dsc-4 – Microsomal triglyceride transfer protein homolog, Caenorhabditis elegans

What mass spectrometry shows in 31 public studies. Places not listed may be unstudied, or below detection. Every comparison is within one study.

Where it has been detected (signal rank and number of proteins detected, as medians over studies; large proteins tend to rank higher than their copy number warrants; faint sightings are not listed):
* larva | rank 290 of 3300 (1 study)
* intestine | rank 240 of 2100 (1 study)
* whole animal | rank 580 of 4700 (4 studies, 400 to 800)
* young adult | rank 480 of 3000 (4 studies, 320 to 780)
* dauer larva | rank 530 of 3100 (1 study)
* L4 larva | rank 620 of 3800 (2 studies, 560 to 690)
* whole body | rank 950 of 4900 (10 studies, middle half 720 to 1400)
* adult worm | rank 800 of 2100 (1 study)
* whole organism | rank 1200 of 4100 (6 studies, 770 to 1400)
* gravid adult | rank 1100 of 3400 (1 study)
* gonad | rank 1100 of 2500 (1 study)

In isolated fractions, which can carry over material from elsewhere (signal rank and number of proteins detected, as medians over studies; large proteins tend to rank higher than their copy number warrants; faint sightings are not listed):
* L4 larva, mitochondria | rank 220 of 5900 (1 study)
* whole-animal lysate, insoluble fraction | rank 600 of 2700 (1 study)
* whole-animal lysate, soluble fraction | rank 990 of 4000 (1 study)

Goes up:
* L3 larvae (exiting dauer) vs dauer larvae — whole daf-2(e1370) mutant Caenorhabditis elegans larvae — 2.4x (n=3)
* Pseudomonas aeruginosa PA14 infection vs E. coli OP50 in npr-8 mutant worms — whole adult Caenorhabditis elegans npr-8 mutant worms — 2.6x (n=5)

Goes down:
* adult day 10 vs adult day 1 — single whole adult Caenorhabditis elegans worms — 4.1x (n=10)
* adult day 10 vs adult day 5 — single whole adult Caenorhabditis elegans worms — 3x (n=10)
* day 6 vs day 0, wild type — insoluble protein aggregates from Caenorhabditis elegans — 2.4x (n=3)
* day 15 vs day 1 of adulthood, wild type — whole adult C. elegans worms — 2.1x (n=4)
* adult day 12 vs adult day 2, both control RNAi — whole adult Caenorhabditis elegans worms fed E. coli HT115 — 2.6x (n=5)
* 200 µg/mL silica nanoparticles vs water mock control — whole 4-day-old adult Caenorhabditis elegans EG1285 unc-47p::GFP GABAergic reporter worms — 2.1x (n=6)

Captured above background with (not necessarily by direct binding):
* Sip1 pull-down vs pre-immune serum control, at 20 °C — antiserum co-immunoprecipitations from lysate of mixed-stage Caenorhabditis elegans worms — 6.5x (n=3)
* Hsp16.2 pull-down vs pre-immune serum control, at 20 °C — antiserum co-immunoprecipitations from lysate of mixed-stage Caenorhabditis elegans worms — 8.4x (n=3)

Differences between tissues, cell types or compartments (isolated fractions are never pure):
* gonad vs intestine, single-worm tissue — Caenorhabditis elegans — 9.2x lower (n=6)
* gonad vs intestine, tissue pooled from five worms — Caenorhabditis elegans — 23x lower (n=4)
* gonad vs intestine — Caenorhabditis elegans — 110x lower (n=3)